== Cupriavidus metallidurans rpmB, Large ribosomal subunit protein bL28 [Q1LJD3] ==

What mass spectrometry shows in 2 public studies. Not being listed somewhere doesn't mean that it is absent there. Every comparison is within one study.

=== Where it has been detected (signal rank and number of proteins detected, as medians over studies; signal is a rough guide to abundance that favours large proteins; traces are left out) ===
cultured cells — rank 760 of 1900 (2 studies, 750 to 780)

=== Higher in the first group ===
Cupriavidus metallidurans CH34 cells in mineral water; copper ions (3 days) vs untreated: 3.7× (n=3)
Cupriavidus metallidurans CH34 cells in mineral water; copper ions (4 days) vs untreated: 3.5× (n=3)